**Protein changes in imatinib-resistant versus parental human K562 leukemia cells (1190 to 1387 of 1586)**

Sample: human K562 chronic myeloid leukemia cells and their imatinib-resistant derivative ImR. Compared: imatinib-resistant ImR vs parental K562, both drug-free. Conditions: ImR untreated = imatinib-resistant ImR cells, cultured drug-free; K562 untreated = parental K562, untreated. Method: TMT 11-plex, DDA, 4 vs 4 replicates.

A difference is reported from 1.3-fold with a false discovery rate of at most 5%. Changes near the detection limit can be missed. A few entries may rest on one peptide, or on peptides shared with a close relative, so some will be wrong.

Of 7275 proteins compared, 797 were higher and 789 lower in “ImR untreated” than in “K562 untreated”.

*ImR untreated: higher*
• MRPL24 Large ribosomal subunit protein uL24m	1.4-fold, 4/4 agree
• WDR1 WD repeat-containing protein 1	1.4-fold, 4/4 agree
• PLCL1 Inactive phospholipase C-like protein 1	1.4-fold, 4/4 agree
• BPGM Bisphosphoglycerate mutase	1.4-fold, 4/4 agree
• FBXL20 F-box/LRR-repeat protein 20	1.4-fold, 4/4 agree
• THNSL1 Threonine synthase-like 1	1.4-fold, 4/4 agree
• GCN1 Stalled ribosome sensor GCN1	1.4-fold, 4/4 agree
• XPO5 Exportin-5	1.4-fold, 4/4 agree
• TIMM21 Mitochondrial import inner membrane translocase subunit Tim21	1.4-fold, 4/4 agree
• NDUFS7 NADH dehydrogenase [ubiquinone] iron-sulfur protein 7, mitochondrial	1.4-fold, 4/4 agree
• SARS2 Serine--tRNA ligase, mitochondrial	1.4-fold, 4/4 agree
• HEMGN Hemogen	1.4-fold, 4/4 agree
• TM9SF1 Transmembrane 9 superfamily member 1	1.4-fold, 4/4 agree
• UBA6 Ubiquitin-like modifier-activating enzyme 6	1.4-fold, 4/4 agree
• KIFC3 Kinesin-like protein KIFC3	1.4-fold, 4/4 agree
• TRAPPC4 Trafficking protein particle complex subunit 4	1.4-fold, 4/4 agree
• RMDN2 Regulator of microtubule dynamics protein 2	1.4-fold, 4/4 agree
• HIBCH 3-hydroxyisobutyryl-CoA hydrolase, mitochondrial	1.4-fold, 4/4 agree
• MFGE8 Lactadherin	1.4-fold, 4/4 agree
• CTTNBP2NL CTTNBP2 N-terminal-like protein	1.4-fold, 4/4 agree
• CD69 Early activation antigen CD69	1.4-fold, 4/4 agree
• LSM2 U6 snRNA-associated Sm-like protein LSm2	1.4-fold, 4/4 agree
• WRN Bifunctional 3'-5' exonuclease/ATP-dependent helicase WRN	1.4-fold, 4/4 agree
• NIP7 60S ribosome subunit biogenesis protein NIP7 homolog	1.4-fold, 4/4 agree
• NFXL1 NF-X1-type zinc finger protein NFXL1	1.4-fold, 4/4 agree
• NUP85 Nuclear pore complex protein Nup85	1.4-fold, 4/4 agree
• RAD51D DNA repair protein RAD51 homolog 4	1.4-fold, 4/4 agree
• FBXL12 F-box/LRR-repeat protein 12	1.4-fold, 4/4 agree
• UBXN10 UBX domain-containing protein 10	1.4-fold, 4/4 agree
• P4HA2 Prolyl 4-hydroxylase subunit alpha-2	1.4-fold, 4/4 agree
• PMPCB Mitochondrial-processing peptidase subunit beta	1.4-fold, 4/4 agree
• LTN1 E3 ubiquitin-protein ligase listerin	1.4-fold, 4/4 agree
• VDAC2 Non-selective voltage-gated ion channel VDAC2	1.4-fold, 4/4 agree
• FASTKD3 FAST kinase domain-containing protein 3, mitochondrial	1.4-fold, 4/4 agree
• SLC25A19 Mitochondrial thiamine pyrophosphate carrier	1.4-fold, 4/4 agree
• TUT1 Speckle targeted PIP5K1A-regulated poly(A) polymerase	1.4-fold, 4/4 agree
• TOR1B Torsin-1B	1.4-fold, 4/4 agree
• EIF2A Eukaryotic translation initiation factor 2A	1.4-fold, 4/4 agree
• AGPAT5 1-acyl-sn-glycerol-3-phosphate acyltransferase epsilon	1.4-fold, 4/4 agree
• PDHB Pyruvate dehydrogenase E1 component subunit beta, mitochondrial	1.4-fold, 4/4 agree
• TWNK Twinkle mtDNA helicase	1.4-fold, 4/4 agree
• HSPA9 Stress-70 protein, mitochondrial	1.4-fold, 4/4 agree
• ALDH5A1 Succinate-semialdehyde dehydrogenase, mitochondrial	1.4-fold, 4/4 agree
• CAT Catalase	1.4-fold, 4/4 agree
• CBR1 Carbonyl reductase [NADPH] 1	1.4-fold, 4/4 agree
• ALDH6A1 Methylmalonate-semialdehyde/malonate-semialdehyde dehydrogenase [acylating], mitochondrial	1.4-fold, 4/4 agree
• ACADVL Very long-chain specific acyl-CoA dehydrogenase, mitochondrial	1.4-fold, 4/4 agree
• NSUN6 tRNA (cytosine(72)-C(5))-methyltransferase NSUN6	1.4-fold, 4/4 agree
• FBXO45 F-box/SPRY domain-containing protein 1	1.4-fold, 4/4 agree
• USP9Y Ubiquitin carboxyl-terminal hydrolase 9Y	1.4-fold, 4/4 agree
• CCNB2 G2/mitotic-specific cyclin-B2	1.4-fold, 4/4 agree
• ZFYVE27 Protrudin	1.4-fold, 4/4 agree
• DHCR24 Delta(24)-sterol reductase	1.4-fold, 4/4 agree
• DIPK2A Divergent protein kinase domain 2A	1.4-fold, 4/4 agree
• TMED1 Transmembrane emp24 domain-containing protein 1	1.4-fold, 4/4 agree
• TBCA Tubulin-specific chaperone A	1.4-fold, 4/4 agree
• CSE1L Exportin-2	1.4-fold, 4/4 agree
• GLMN Glomulin	1.4-fold, 4/4 agree
• TLCD4 TLC domain-containing protein 4	1.4-fold, 4/4 agree
• OSBPL11 Oxysterol-binding protein-related protein 11	1.4-fold, 4/4 agree
• NDOR1 NADPH-dependent diflavin oxidoreductase 1	1.4-fold, 4/4 agree
• BGN Biglycan	1.4-fold, 4/4 agree
• OTUD4 OTU domain-containing protein 4	1.4-fold, 4/4 agree
• FAM171A1 Protein FAM171A1	1.4-fold, 4/4 agree
• NAB1 NGFI-A-binding protein 1	1.4-fold, 4/4 agree
• VDAC1 Non-selective voltage-gated ion channel VDAC1	1.4-fold, 4/4 agree
• TRMT6 tRNA (adenine(58)-N(1))-methyltransferase non-catalytic subunit TRM6	1.4-fold, 4/4 agree
• COX18 Cytochrome c oxidase assembly protein COX18, mitochondrial	1.4-fold, 4/4 agree
• SHMT2 Serine hydroxymethyltransferase, mitochondrial	1.4-fold, 4/4 agree
• BCS1L Mitochondrial chaperone BCS1	1.4-fold, 4/4 agree
• EXTL2 Exostosin-like 2	1.4-fold, 4/4 agree
• CD151 CD151 antigen	1.4-fold, 4/4 agree
• DRAP1 Dr1-associated corepressor	1.4-fold, 4/4 agree
• CENPVL1 Centromere protein V-like protein 1	1.4-fold, 4/4 agree
• PPP3R1 Calcineurin subunit B type 1	1.4-fold, 4/4 agree
• PNKP Bifunctional polynucleotide phosphatase/kinase	1.4-fold, 4/4 agree
• TSFM Elongation factor Ts, mitochondrial	1.4-fold, 4/4 agree
• BTK Tyrosine-protein kinase BTK	1.4-fold, 4/4 agree
• PIK3CB Phosphatidylinositol 4,5-bisphosphate 3-kinase catalytic subunit beta isoform	1.4-fold, 4/4 agree
• SLC27A4 Long-chain fatty acid transport protein 4	1.4-fold, 4/4 agree
• MT-ND5 NADH-ubiquinone oxidoreductase chain 5	1.4-fold, 4/4 agree
• GLUD1 Glutamate dehydrogenase 1, mitochondrial	1.4-fold, 4/4 agree
• MCCC2 Methylcrotonoyl-CoA carboxylase beta chain, mitochondrial	1.4-fold, 4/4 agree
• PCBP3 Poly(rC)-binding protein 3	1.4-fold, 4/4 agree
• MT-ATP6 ATP synthase F(0) complex subunit a	1.4-fold, 4/4 agree
• FAAP100 Fanconi anemia core complex-associated protein 100	1.4-fold, 4/4 agree
• GFM2 Ribosome-releasing factor 2, mitochondrial	1.4-fold, 4/4 agree
• TBPL1 TATA box-binding protein-like 1	1.4-fold, 4/4 agree
• SLC7A1 High affinity cationic amino acid transporter 1	1.4-fold, 4/4 agree
• NDUFB5 NADH dehydrogenase [ubiquinone] 1 beta subcomplex subunit 5, mitochondrial	1.4-fold, 4/4 agree
• TRNT1 CCA tRNA nucleotidyltransferase 1, mitochondrial	1.4-fold, 4/4 agree
• SMARCAL1 SWI/SNF-related matrix-associated actin-dependent regulator of chromatin subfamily A-like protein 1	1.4-fold, 4/4 agree
• SQSTM1 Sequestosome-1	1.4-fold, 4/4 agree
• SLC25A3 Solute carrier family 25 member 3	1.4-fold, 4/4 agree
• PCSK9 Proprotein convertase subtilisin/kexin type 9	1.4-fold, 4/4 agree
• AHCYL1 S-adenosylhomocysteine hydrolase-like protein 1	1.4-fold, 4/4 agree
• ARFRP1 ADP-ribosylation factor-related protein 1	1.4-fold, 4/4 agree
• PTGR2 Prostaglandin reductase 2	1.4-fold, 4/4 agree
• EMG1 Ribosomal RNA small subunit methyltransferase NEP1	1.4-fold, 4/4 agree

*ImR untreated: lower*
• CFH Complement factor H	1.4-fold, 4/4 agree
• STAG2 Cohesin subunit SA-2	1.4-fold, 4/4 agree
• THOC1 THO complex subunit 1	1.4-fold, 4/4 agree
• SPTA1 Spectrin alpha chain, erythrocytic 1	1.4-fold, 4/4 agree
• SUZ12 Polycomb protein SUZ12	1.4-fold, 4/4 agree
• PPIG Peptidyl-prolyl cis-trans isomerase G	1.4-fold, 4/4 agree
• PLEKHA5 Pleckstrin homology domain-containing family A member 5	1.4-fold, 4/4 agree
• FKBP3 Peptidyl-prolyl cis-trans isomerase FKBP3	1.4-fold, 4/4 agree
• TRIM56 E3 ubiquitin-protein ligase TRIM56	1.4-fold, 4/4 agree
• SCAMP2 Secretory carrier-associated membrane protein 2	1.4-fold, 4/4 agree
• LMNB1 Lamin-B1	1.4-fold, 4/4 agree
• CAPZA1 F-actin-capping protein subunit alpha-1	1.4-fold, 4/4 agree
• PRKACA cAMP-dependent protein kinase catalytic subunit alpha	1.4-fold, 4/4 agree
• STRN Striatin	1.4-fold, 4/4 agree
• RMDN3 Regulator of microtubule dynamics protein 3	1.4-fold, 4/4 agree
• MAP3K20 Mitogen-activated protein kinase kinase kinase 20	1.4-fold, 4/4 agree
• RFX7 DNA-binding protein RFX7	1.4-fold, 4/4 agree
• CORO1B Coronin-1B	1.4-fold, 4/4 agree
• CLASP1 CLIP-associating protein 1	1.4-fold, 4/4 agree
• NAMPT Nicotinamide phosphoribosyltransferase	1.4-fold, 4/4 agree
• NUMA1 Nuclear mitotic apparatus protein 1	1.4-fold, 4/4 agree
• EIF2AK2 Interferon-induced, double-stranded RNA-activated protein kinase	1.4-fold, 4/4 agree
• FAF1 FAS-associated factor 1	1.4-fold, 4/4 agree
• RFX5 DNA-binding protein RFX5	1.4-fold, 4/4 agree
• TXNRD1 Thioredoxin reductase 1, cytoplasmic	1.4-fold, 4/4 agree
• POTEI POTE ankyrin domain family member I	1.4-fold, 4/4 agree
• VPS13C Intermembrane lipid transfer protein VPS13C	1.4-fold, 4/4 agree
• NT5C2 Cytosolic purine 5'-nucleotidase	1.4-fold, 4/4 agree
• ABI1 Abl interactor 1	1.4-fold, 4/4 agree
• NUP153 Nuclear pore complex protein Nup153	1.4-fold, 4/4 agree
• CEP170 Centrosomal protein of 170 kDa	1.4-fold, 4/4 agree
• TMEM179B Transmembrane protein 179B	1.4-fold, 4/4 agree
• ZNF638 Zinc finger protein 638	1.4-fold, 4/4 agree
• MICALL2 MICAL-like protein 2	1.4-fold, 4/4 agree
• SCARB2 Lysosome membrane protein 2	1.4-fold, 4/4 agree
• P2RX4 P2X purinoceptor 4	1.4-fold, 4/4 agree
• TSC22D4 TSC22 domain family protein 4	1.4-fold, 4/4 agree
• NAGK N-acetyl-D-glucosamine kinase	1.4-fold, 4/4 agree
• RSBN1L Lysine-specific demethylase RSBN1L	1.4-fold, 4/4 agree
• GLYR1 Cytokine-like nuclear factor N-PAC	1.4-fold, 4/4 agree
• CDK12 Cyclin-dependent kinase 12	1.4-fold, 4/4 agree
• FOXO3 Forkhead box protein O3	1.4-fold, 4/4 agree
• HMGN2 Non-histone chromosomal protein HMG-17	1.4-fold, 4/4 agree
• CBX8 Chromobox protein homolog 8	1.4-fold, 4/4 agree
• NSRP1 Nuclear speckle splicing regulatory protein 1	1.4-fold, 4/4 agree
• VAV1 Proto-oncogene vav	1.4-fold, 4/4 agree
• ANO10 Anoctamin-10	1.4-fold, 4/4 agree
• PGK1 Phosphoglycerate kinase 1	1.4-fold, 4/4 agree
• CNST Consortin	1.4-fold, 4/4 agree
• TSPAN31 Tetraspanin-31	1.4-fold, 4/4 agree
• ATF6B Cyclic AMP-dependent transcription factor ATF-6 beta	1.4-fold, 4/4 agree
• EPB41L2 Band 4.1-like protein 2	1.4-fold, 4/4 agree
• BRI3BP BRI3-binding protein	1.4-fold, 4/4 agree
• ASF1A Histone chaperone ASF1A	1.4-fold, 4/4 agree
• TBL2 Transducin beta-like protein 2	1.4-fold, 4/4 agree
• GFER FAD-linked sulfhydryl oxidase ALR	1.4-fold, 4/4 agree
• ZMYND8 MYND-type zinc finger-containing chromatin reader ZMYND8	1.4-fold, 4/4 agree
• ARFGEF2 Brefeldin A-inhibited guanine nucleotide-exchange protein 2	1.4-fold, 4/4 agree
• HACD3 Very-long-chain (3R)-3-hydroxyacyl-CoA dehydratase 3	1.4-fold, 4/4 agree
• TAF4 Transcription initiation factor TFIID subunit 4	1.4-fold, 4/4 agree
• KNOP1 Lysine-rich nucleolar protein 1	1.4-fold, 4/4 agree
• USP34 Ubiquitin carboxyl-terminal hydrolase 34	1.4-fold, 4/4 agree
• SLTM SAFB-like transcription modulator	1.4-fold, 4/4 agree
• PRR14L Protein PRR14L	1.4-fold, 4/4 agree
• NLN Neurolysin, mitochondrial	1.4-fold, 4/4 agree
• RBBP6 E3 ubiquitin-protein ligase RBBP6	1.4-fold, 4/4 agree
• TPMT Thiopurine S-methyltransferase	1.4-fold, 4/4 agree
• FLOT2 Flotillin-2	1.4-fold, 4/4 agree
• EGLN1 Egl nine homolog 1	1.4-fold, 4/4 agree
• ATP6AP1 V-type proton ATPase subunit S1	1.4-fold, 4/4 agree
• ERCC5 DNA excision repair protein ERCC-5	1.4-fold, 4/4 agree
• ACACA Acetyl-CoA carboxylase 1	1.4-fold, 4/4 agree
• CC2D1B Coiled-coil and C2 domain-containing protein 1B	1.4-fold, 4/4 agree
• ANKRD11 Ankyrin repeat domain-containing protein 11	1.4-fold, 4/4 agree
• CPPED1 Serine/threonine-protein phosphatase CPPED1	1.4-fold, 4/4 agree
• CRLF3 Cytokine receptor-like factor 3	1.4-fold, 4/4 agree
• ATP7A Copper-transporting ATPase 1	1.4-fold, 4/4 agree
• PARN Poly(A)-specific ribonuclease PARN	1.4-fold, 4/4 agree
• ALDH2 Aldehyde dehydrogenase, mitochondrial	1.4-fold, 4/4 agree
• MDC1 Mediator of DNA damage checkpoint protein 1	1.4-fold, 4/4 agree
• KDM2B Lysine-specific demethylase 2B	1.4-fold, 4/4 agree
• SS18 Protein SSXT	1.4-fold, 4/4 agree
• TEX264 Testis-expressed protein 264	1.4-fold, 4/4 agree
• NCK1 SH2/SH3 adapter protein NCK1	1.4-fold, 4/4 agree
• APEX1 DNA repair nuclease/redox regulator APEX1	1.4-fold, 4/4 agree
• RUBCN Run domain Beclin-1-interacting and cysteine-rich domain-containing protein	1.4-fold, 4/4 agree
• GCC2 GRIP and coiled-coil domain-containing protein 2	1.4-fold, 4/4 agree
• RHOT1 Mitochondrial Rho GTPase 1	1.4-fold, 4/4 agree
• LRPAP1 Alpha-2-macroglobulin receptor-associated protein	1.4-fold, 4/4 agree
• ASF1B Histone chaperone ASF1B	1.3-fold, 4/4 agree
• ANKFY1 Rabankyrin-5	1.3-fold, 4/4 agree
• NASP Nuclear autoantigenic sperm protein	1.3-fold, 4/4 agree
• GPATCH8 G patch domain-containing protein 8	1.3-fold, 4/4 agree
• EPS15 Epidermal growth factor receptor substrate 15	1.3-fold, 4/4 agree
• KTN1 Kinectin	1.3-fold, 4/4 agree
• TIA1 Cytotoxic granule associated RNA binding protein TIA1	1.3-fold, 4/4 agree
• PPM1B Protein phosphatase 1B	1.3-fold, 4/4 agree
• MARCKSL1 MARCKS-related protein	1.3-fold, 4/4 agree
• PEX13 Peroxisomal membrane protein PEX13	1.3-fold, 4/4 agree